== Human T cell proteins binding an m6A-modified versus unmodified TNF 3' UTR RNA probe ==

An RNA probe reproducing about 35 nucleotides of the human TNF mRNA 3' UTR was tested with or without N6-methyladenosine on the central adenosine of a UUAUU AU-rich pentamer. The region lies next to a downstream RRACH motif. Both versions were immobilised on beads and incubated with lysates of activated human T cells pooled from several donors, and bound proteins were compared by dimethyl isotope labelling with a label swap. TNF is a key effector cytokine whose mRNA is tightly controlled by decay signals in its 3' UTR.

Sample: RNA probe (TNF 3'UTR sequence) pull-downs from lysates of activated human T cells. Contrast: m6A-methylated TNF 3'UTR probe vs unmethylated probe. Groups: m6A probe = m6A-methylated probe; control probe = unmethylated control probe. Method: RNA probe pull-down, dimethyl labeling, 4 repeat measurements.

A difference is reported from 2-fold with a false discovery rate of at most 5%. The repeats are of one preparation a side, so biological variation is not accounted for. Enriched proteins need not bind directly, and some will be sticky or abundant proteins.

Of 1047 proteins compared, 3 were enriched.

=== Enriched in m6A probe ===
YTHDF2 (YTH domain-containing family protein 2) [Q9Y5A9]: 25x, 4/4 agree; YTHDF3 (YTH domain-containing family protein 3) [Q7Z739]: 17x, 4/4 agree; YTHDF1 (YTH domain-containing family protein 1) [Q9BYJ9]: 14x, 4/4 agree.

Three proteins are enriched on the methylated probe: the cytoplasmic m6A readers YTHDF1, YTHDF2 and YTHDF3. These paralogues bind m6A through their YTH domain and promote decay or altered translation of the marked mRNAs. The results reflect binding to a short synthetic probe in lysate, not to the full-length TNF mRNA in cells.